# TMEM268 (V-type proton ATPase subunit G), Sus scrofa [A0A287AKZ9]

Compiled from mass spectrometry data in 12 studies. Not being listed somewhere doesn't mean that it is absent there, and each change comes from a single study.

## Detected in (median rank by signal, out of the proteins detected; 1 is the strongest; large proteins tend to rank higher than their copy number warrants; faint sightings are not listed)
sperm: rank 410 of 1700 (1 study)
sperm: rank 420 of 1500 (2 studies, 380 to 460)
pancreas: rank 910 of 6000 (1 study)
skeletal muscle: rank 470 of 780 (1 study)
liver: rank 1300 of 5600 (1 study)
glomerulus: rank 660 of 1400 (1 study)
lung: rank 1300 of 4600 (1 study)
breast: rank 1100 of 2200 (1 study)
kidney: rank 1500 of 3300 (1 study)
endometrium: rank 2900 of 5100 (1 study)
anterior pituitary cells: rank 3900 of 6400 (1 study)